Actinomycin D in mouse effector cytotoxic T lymphocytes stimulated with anti-CD3

OT-I effector cytotoxic T lymphocytes were stimulated for 4 h with plate-bound anti-CD3 in the presence of actinomycin D, a transcription inhibitor, or DMSO vehicle. The comparison asks which stimulation-induced proteins require new transcription rather than translation of mRNAs already present in the cell.

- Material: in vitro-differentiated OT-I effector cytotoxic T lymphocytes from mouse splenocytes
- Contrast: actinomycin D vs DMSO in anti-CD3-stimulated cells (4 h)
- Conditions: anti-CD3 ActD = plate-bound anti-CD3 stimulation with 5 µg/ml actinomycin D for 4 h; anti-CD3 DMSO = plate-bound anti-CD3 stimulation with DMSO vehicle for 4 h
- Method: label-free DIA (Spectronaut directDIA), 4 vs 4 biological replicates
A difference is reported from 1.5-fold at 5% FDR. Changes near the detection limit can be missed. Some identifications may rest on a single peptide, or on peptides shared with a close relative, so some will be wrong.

Of 6718 proteins compared, 5 were higher and 18 lower in “anti-CD3 ActD” than in “anti-CD3 DMSO”.

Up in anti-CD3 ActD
symbol	protein_name	fold_change	consistent_replicates	q
Lrrc41	Leucine-rich repeat-containing protein 41	9×	4/4	0.02
Nup85	Nuclear pore complex protein Nup85	6.9×	4/4	0.02
Klf13	Krueppel-like factor 13	5.9×	4/4	0.03
Trim34a	E3 ubiquitin-protein ligase TRIM34A	4.3×	4/4	0.01
Pnpo	Pyridoxine-5'-phosphate oxidase	2.9×	4/4	0.01

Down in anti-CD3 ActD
gene	protein_name	fold_change	consistent_replicates	q
Xcl1	Lymphotactin	230×	4/4	0.002
Ifng	Interferon gamma	24×	4/4	0.03
Ccl4	C-C motif chemokine 4	22×	3/3	0.02
Ccl1	C-C motif chemokine 1	22×	3/3	0.01
Csf2	Granulocyte-macrophage colony-stimulating factor	10×	2/2	0.03
Tnfsf9	Tumor necrosis factor ligand superfamily member 9	5.6×	4/4	0.02
Rbm12b2	RNA-binding protein 12B-B	5.2×	4/4	0.03
Irf8	Interferon regulatory factor 8	4.9×	4/4	0.03
Pim1	Serine/threonine-protein kinase pim-1	3.5×	4/4	0.02
Bhlhe40	Class E basic helix-loop-helix protein 40	2.9×	4/4	0.02
Chtop	Chromatin target of PRMT1 protein	2.8×	4/4	0.01
Tubb3	Tubulin beta-3 chain	2.8×	4/4	0.03
Iigp1	Interferon-inducible GTPase 1	2.3×	4/4	0.02
Ubp1	Upstream-binding protein 1	1.9×	4/4	0.03
Chrac1	Chromatin accessibility complex protein 1	1.8×	4/4	0.04
Icam1	Intercellular adhesion molecule 1	1.8×	4/4	0.03
Thoc1	THO complex subunit 1	1.5×	4/4	0.02

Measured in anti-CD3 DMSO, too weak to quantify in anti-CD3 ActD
gene	protein	replicates_detected
Egr1	Early growth response protein 1	4/4

The proteins that fall most are secreted cytokines and chemokines, including lymphotactin (Xcl1), interferon gamma, CCL4, CCL1 and GM-CSF. Immediate-early and stimulation-induced transcription factors and kinases, such as EGR1, IRF8, BHLHE40 and PIM1, also fall, as does the costimulatory ligand 4-1BBL (Tnfsf9). These proteins are induced by TCR signalling, so their loss reflects blocked induction rather than a drop below resting levels.